GDI0909, Endoribonuclease L-PSP, Gluconacetobacter diazotrophicus

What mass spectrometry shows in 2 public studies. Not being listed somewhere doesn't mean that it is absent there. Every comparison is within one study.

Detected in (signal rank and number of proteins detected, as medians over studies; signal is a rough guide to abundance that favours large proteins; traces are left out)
  cultured cells: no. 220 of 690 (1 study)

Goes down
  2.5 mM CoCl2 vs untreated [Gluconacetobacter diazotrophicus PAL5 cells grown to exponential phase]: 1.7x (n=3)
  3.5 mM zinc chloride (12 h) vs untreated [Gluconacetobacter diazotrophicus PAL5 cell cultures]: 2.3x (n=3)